Danio rerio SUMO-activating enzyme subunit 1 (sae1) [Q6IQS6]

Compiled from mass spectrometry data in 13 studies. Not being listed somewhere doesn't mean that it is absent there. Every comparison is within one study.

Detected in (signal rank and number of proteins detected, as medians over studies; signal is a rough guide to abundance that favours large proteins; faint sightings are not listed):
* embryo [no. 430 of 5700 (2 studies, 210 to 660)]
* PAC2 cells [no. 660 of 6400 (1 study)]
* larva [no. 760 of 3500 (2 studies, 520 to 1000)]
* endothelial cells [no. 660 of 2000 (1 study)]
* brain [no. 440 of 800 (1 study)]
* retina [no. 770 of 1300 (1 study)]
* liver [no. 1800 of 5200 (1 study)]
* larval trunk [no. 2000 of 5700 (1 study)]
* atrium [no. 2100 of 5300 (1 study)]
* ventricle [no. 2200 of 5000 (1 study)]
* sperm [no. 2300 of 4700 (1 study)]
* eye [no. 1800 of 2700 (1 study)]